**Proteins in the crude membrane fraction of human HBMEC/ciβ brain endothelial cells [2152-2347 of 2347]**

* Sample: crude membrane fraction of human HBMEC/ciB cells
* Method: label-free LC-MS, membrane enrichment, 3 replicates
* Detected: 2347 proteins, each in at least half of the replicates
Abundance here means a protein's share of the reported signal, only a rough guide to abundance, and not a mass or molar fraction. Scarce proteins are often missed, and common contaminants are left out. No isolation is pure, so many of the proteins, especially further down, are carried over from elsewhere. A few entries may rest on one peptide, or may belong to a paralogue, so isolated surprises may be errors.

FUN14 domain-containing protein 1 (FUNDC1): 7.5 ppm; Leptin receptor gene-related protein (LEPROT): 7.5 ppm; Ras-related protein Rab-22A (RAB22A): 7.5 ppm; Cytoplasmic dynein 1 light intermediate chain 1 (DYNC1LI1): 7.5 ppm; UMP-CMP kinase (CMPK1): 7.5 ppm; Very long chain fatty acid elongase 5 (ELOVL5): 7.4 ppm; Drebrin-like protein (DBNL): 7.4 ppm; Epimerase family protein SDR39U1 (SDR39U1): 7.3 ppm; Ras-related protein Rab-11A (RAB11A): 7.2 ppm; Ras-related protein Rab-31 (RAB31): 7.2 ppm; Rho guanine nucleotide exchange factor 7 (ARHGEF7): 7.2 ppm; UBX domain-containing protein 1 (UBXN1): 7.1 ppm; Sigma intracellular receptor 2 (TMEM97): 7.1 ppm; Myosin-10 (MYH10): 7.1 ppm; Scavenger receptor class F member 1 (SCARF1): 7.1 ppm; UDP-glucose 6-dehydrogenase (UGDH): 7 ppm.
Glycerol-3-phosphate acyltransferase 3 (GPAT3): 6.9 ppm; Kinesin-like protein KIF11 (KIF11): 6.9 ppm; Prostaglandin reductase 1 (PTGR1): 6.9 ppm; Adenylosuccinate synthetase isozyme 2 (ADSS2): 6.9 ppm; Tubulin gamma-1 chain (TUBG1): 6.8 ppm; Isochorismatase domain-containing protein 2 (ISOC2): 6.7 ppm; Cyclin-Y (CCNY): 6.7 ppm; Short-chain specific acyl-CoA dehydrogenase, mitochondrial (ACADS): 6.7 ppm; Cysteine and glycine-rich protein 2 (CSRP2): 6.7 ppm; S-methyl-5'-thioadenosine phosphorylase (MTAP): 6.7 ppm; Protein GPR107 (GPR107): 6.6 ppm; FERM domain-containing protein 8 (FRMD8): 6.5 ppm; Eukaryotic initiation factor 4A-II (EIF4A2): 6.5 ppm; Electron transfer flavoprotein-ubiquinone oxidoreductase, mitochondrial (ETFDH): 6.5 ppm; Mitochondrial import receptor subunit TOM34 (TOMM34): 6.5 ppm; Protein HEG homolog 1 (HEG1): 6.4 ppm.
1-phosphatidylinositol 4,5-bisphosphate phosphodiesterase beta-3 (PLCB3): 6.4 ppm; Dihydroorotate dehydrogenase (quinone), mitochondrial (DHODH): 6.4 ppm; NADH dehydrogenase [ubiquinone] 1 alpha subcomplex subunit 11 (NDUFA11): 6.3 ppm; Vacuolar protein sorting-associated protein 18 homolog (VPS18): 6.3 ppm; Ectonucleotide pyrophosphatase/phosphodiesterase family member 1 (ENPP1): 6.2 ppm; Phosphoribosyl pyrophosphate synthase-associated protein 2 (PRPSAP2): 6.2 ppm; Uncharacterized protein (N/A): 6.2 ppm; Dolichyldiphosphatase 1 (DOLPP1): 6.2 ppm; DnaJ homolog subfamily C member 2 (DNAJC2): 6.1 ppm; Protein EVI2B (EVI2B): 6.1 ppm; Sodium bicarbonate cotransporter 3 (SLC4A7): 6.1 ppm; Phospholipid-transporting ATPase IH (ATP11A): 6.1 ppm; Nuclease EXOG, mitochondrial (EXOG): 6.1 ppm; Cytochrome c oxidase subunit 7B, mitochondrial (COX7B): 6 ppm; Type 1 phosphatidylinositol 4,5-bisphosphate 4-phosphatase (PIP4P1): 6 ppm; Protein FAM234A (FAM234A): 6 ppm.
ER lumen protein-retaining receptor 3 (KDELR3): 6 ppm; SLIT-ROBO Rho GTPase-activating protein 2 (SRGAP2): 5.9 ppm; COMM domain-containing protein 9 (COMMD9): 5.8 ppm; 5'-AMP-activated protein kinase subunit gamma-1 (PRKAG1): 5.8 ppm; Rho guanine nucleotide exchange factor 2 (ARHGEF2): 5.7 ppm; Ubiquitin/ISG15-conjugating enzyme E2 L6 (UBE2L6): 5.7 ppm; Insulin-like growth factor 1 receptor (IGF1R): 5.6 ppm; Anoctamin-10 (ANO10): 5.6 ppm; ATP-dependent 6-phosphofructokinase, muscle type (PFKM): 5.6 ppm; Butyrophilin subfamily 2 member A1 (BTN2A1): 5.6 ppm; Long-chain-fatty-acid--CoA ligase 5 (ACSL5): 5.6 ppm; Transforming growth factor beta activator LRRC32 (LRRC32): 5.6 ppm; Importin-9 (IPO9): 5.5 ppm; Ubiquitin carboxyl-terminal hydrolase 9X (USP9X): 5.5 ppm; Coiled-coil domain-containing protein 90B, mitochondrial (CCDC90B): 5.5 ppm; Signal recognition particle 19 kDa protein (SRP19): 5.5 ppm.
Protein farnesyltransferase/geranylgeranyltransferase type-1 subunit alpha (FNTA): 5.5 ppm; Endoplasmic reticulum protein SC65 (P3H4): 5.4 ppm; Golgin subfamily A member 4 (GOLGA4): 5.4 ppm; Ubiquitin carboxyl-terminal hydrolase 5 (USP5): 5.4 ppm; Equilibrative nucleobase transporter 1 (SLC43A3): 5.3 ppm; Peroxisomal membrane protein 2 (PXMP2): 5.3 ppm; Serine/arginine-rich splicing factor 2 (SRSF2): 5.3 ppm; Sodium-dependent phosphate transporter 1 (SLC20A1): 5.3 ppm; Solute carrier family 52, riboflavin transporter, member 2 (SLC52A2): 5.2 ppm; Nuclear mitotic apparatus protein 1 (NUMA1): 5.2 ppm; Metalloreductase STEAP3 (STEAP3): 5.2 ppm; Laminin subunit beta-2 (LAMB2): 5.1 ppm; La-related protein 1 (LARP1): 5.1 ppm; Integrin alpha-7 (ITGA7): 5.1 ppm; Dihydropyrimidinase-related protein 3 (DPYSL3): 5 ppm; Cleavage and polyadenylation specificity factor subunit 6 (CPSF6): 4.9 ppm.
DNA replication licensing factor MCM4 (MCM4): 4.9 ppm; DNA topoisomerase 2-alpha (TOP2A): 4.7 ppm; MARVEL domain-containing protein 1 (MARVELD1): 4.7 ppm; Claudin-1 (CLDN1): 4.7 ppm; Kinetochore protein Spc24 (SPC24): 4.7 ppm; C1GALT1-specific chaperone 1 (C1GALT1C1): 4.7 ppm; Plexin-A2 (PLXNA2): 4.7 ppm; CD70 antigen (CD70): 4.6 ppm; Kinase D-interacting substrate of 220 kDa (KIDINS220): 4.6 ppm; HCLS1-associated protein X-1 (HAX1): 4.5 ppm; Coiled-coil domain-containing protein 22 (CCDC22): 4.5 ppm; Cullin-5 (CUL5): 4.4 ppm; LIM and senescent cell antigen-like-containing domain protein 1 (LIMS1): 4.4 ppm; Small cell adhesion glycoprotein (SMAGP): 4.4 ppm; Ergosterol biosynthetic protein 28 homolog (ERG28): 4.3 ppm; High affinity copper uptake protein 1 (SLC31A1): 4.3 ppm.
Vacuolar protein sorting-associated protein 16 homolog (VPS16): 4.3 ppm; VPS35 endosomal protein-sorting factor-like (VPS35L): 4.2 ppm; Alpha-aminoadipic semialdehyde synthase, mitochondrial (AASS): 4.2 ppm; Heme transporter HRG1 (SLC48A1): 4.2 ppm; ADP-ribosylation factor-like protein 15 (ARL15): 4.2 ppm; Calcium/calmodulin-dependent protein kinase type II subunit delta (CAMK2D): 4.2 ppm; Mitogen-activated protein kinase kinase kinase kinase 4 (MAP4K4): 4.2 ppm; Band 4.1-like protein 1 (EPB41L1): 4.2 ppm; Kin of IRRE-like protein 1 (KIRREL1): 4.1 ppm; Syndecan-1 (SDC1): 4.1 ppm; TraB domain-containing protein (TRABD): 4 ppm; CDKN2A-interacting protein (CDKN2AIP): 4 ppm; RAS protein activator like-3 (RASAL3): 4 ppm; Solute carrier family 53 member 1 (XPR1): 4 ppm; Vesicle transport protein SFT2A (SFT2D1): 4 ppm; Syntaxin-2 (STX2): 3.9 ppm.
Inactive rhomboid protein 2 (RHBDF2): 3.9 ppm; Myosin regulatory light polypeptide 9 (MYL9): 3.9 ppm; D-beta-hydroxybutyrate dehydrogenase, mitochondrial (BDH1): 3.9 ppm; Exocyst complex component 5 (EXOC5): 3.9 ppm; Protein GOLM2 (GOLM2): 3.9 ppm; Proteasome adapter and scaffold protein ECM29 (ECPAS): 3.8 ppm; FACT complex subunit SPT16 (SUPT16H): 3.8 ppm; Exocyst complex component 3 (EXOC3): 3.8 ppm; Mitochondrial import inner membrane translocase subunit TIM14 (DNAJC19): 3.7 ppm; RING finger and SPRY domain-containing protein 1 (RSPRY1): 3.7 ppm; RNA cytidine acetyltransferase (NAT10): 3.6 ppm; Uridine 5'-monophosphate synthase (UMPS): 3.6 ppm; Frizzled-6 (FZD6): 3.6 ppm; Cysteine desulfurase (NFS1): 3.6 ppm; Sodium-coupled neutral amino acid transporter 5 (SLC38A5): 3.4 ppm; Palmitoyltransferase ZDHHC20 (ZDHHC20): 3.4 ppm.
5'-AMP-activated protein kinase catalytic subunit alpha-1 (PRKAA1): 3.4 ppm; ADP-ribosylation factor-like protein 13B (ARL13B): 3.4 ppm; Protein disulfide isomerase CRELD2 (CRELD2): 3.3 ppm; Protein FAM91A1 (FAM91A1): 3.3 ppm; Peptidyl-prolyl cis-trans isomerase FKBP11 (FKBP11): 3.1 ppm; Transmembrane protein 41B (TMEM41B): 3.1 ppm; Importin subunit alpha-7 (KPNA6): 3.1 ppm; Butyrophilin subfamily 3 member A3 (BTN3A3): 3.1 ppm; Y-box-binding protein 3 (YBX3): 3.1 ppm; Condensin complex subunit 1 (NCAPD2): 3.1 ppm; Protein FAM210A (FAM210A): 3.1 ppm; Mitochondrial inner membrane protein Mpv17 (MPV17): 3.1 ppm; SLIT and NTRK-like protein 4 (SLITRK4): 3.1 ppm; Tumor necrosis factor receptor superfamily member 6 (FAS): 3 ppm; Battenin (CLN3): 3 ppm; Cleavage and polyadenylation specificity factor subunit 7 (CPSF7): 2.8 ppm.
LIM domain only protein 7 (LMO7): 2.7 ppm; Protein FAM171A1 (FAM171A1): 2.7 ppm; C2 domain-containing protein 2 (C2CD2): 2.7 ppm; Charged multivesicular body protein 5 (CHMP5): 2.6 ppm; 1-acyl-sn-glycerol-3-phosphate acyltransferase alpha (AGPAT1): 2.6 ppm; [Pyruvate dehydrogenase (acetyl-transferring)] kinase isozyme 3, mitochondrial (PDK3): 2.6 ppm; Plakophilin-4 (PKP4): 2.5 ppm; Nucleolar protein 56 (NOP56): 2.5 ppm; Cytotoxic granule associated RNA binding protein TIA1 (TIA1): 2.5 ppm; PTB domain-containing engulfment adapter protein 1 (GULP1): 2.4 ppm; Exportin-7 (XPO7): 2.4 ppm; L-xylulose reductase (DCXR): 2.4 ppm; Acyl-coenzyme A diphosphatase NUDT19 (NUDT19): 2.4 ppm; Bcl-2-like protein 1 (BCL2L1): 2.3 ppm; Dol-P-Man:Man(7)GlcNAc(2)-PP-Dol alpha-1,6-mannosyltransferase (ALG12): 2.3 ppm; SPECC1L-ADORA2A readthrough (NMD candidate) (SPECC1L-ADORA2A): 2.2 ppm.
ELMO domain-containing protein 2 (ELMOD2): 2.2 ppm; EGF domain-specific O-linked N-acetylglucosamine transferase (EOGT): 2.1 ppm; C-X-C motif chemokine 5 (CXCL5): 2.1 ppm; Prostaglandin E synthase (PTGES): 2 ppm; GTP-binding protein RAD (RRAD): 2 ppm; SHC-transforming protein 1 (SHC1): 2 ppm; Hyccin (HYCC1): 2 ppm; GMP reductase 1 (GMPR): 2 ppm; Mesoderm-specific transcript homolog protein (MEST): 2 ppm; Nucleolysin TIAR (TIAL1): 1.9 ppm; 11-beta-hydroxysteroid dehydrogenase 1 (HSD11B1): 1.9 ppm; Periplakin (PPL): 1.9 ppm; UDP-glucose:glycoprotein glucosyltransferase 2 (UGGT2): 1.8 ppm; Broad substrate specificity ATP-binding cassette transporter ABCG2 (ABCG2): 1.8 ppm; Golgin subfamily A member 1 (GOLGA1): 1.8 ppm; Protein disulfide isomerase CRELD1 (CRELD1): 1.8 ppm.
Glypican-1 (GPC1): 1.6 ppm; E3 ubiquitin-protein ligase RNF213 (RNF213): 1.5 ppm; Serine/threonine-protein kinase 10 (STK10): 1.5 ppm; Putative ribosome-binding factor A, mitochondrial (RBFA): 1.4 ppm; AP-2 complex subunit sigma (AP2S1): 1.4 ppm; Guanine nucleotide-binding protein subunit alpha-12 (GNA12): 1.4 ppm; Cytochrome c oxidase subunit 3 (MT-CO3): 1.3 ppm; DNA replication licensing factor MCM2 (MCM2): 1.3 ppm; C-type lectin domain family 2 member B (CLEC2B): 1.3 ppm; Vacuolar protein sorting-associated protein 4A (VPS4A): 1.2 ppm; Selenoprotein M (SELENOM): 1.1 ppm; Translation factor GUF1, mitochondrial (GUF1): 0.94 ppm; Inositol 1,4,5-trisphosphate-gated calcium channel ITPR1 (ITPR1): 0.89 ppm; Delta and Notch-like epidermal growth factor-related receptor (DNER): 0.88 ppm; Zinc transporter ZIP9 (SLC39A9): 0.87 ppm; Cystine/glutamate transporter (SLC7A11): 0.79 ppm.
Probable cysteine--tRNA ligase, mitochondrial (CARS2): 0.74 ppm; A-kinase anchor protein 8 (AKAP8): 0.69 ppm; STE20/SPS1-related proline-alanine-rich protein kinase (STK39): 0.58 ppm; Glycerol-3-phosphate acyltransferase 4 (GPAT4): 0.53 ppm.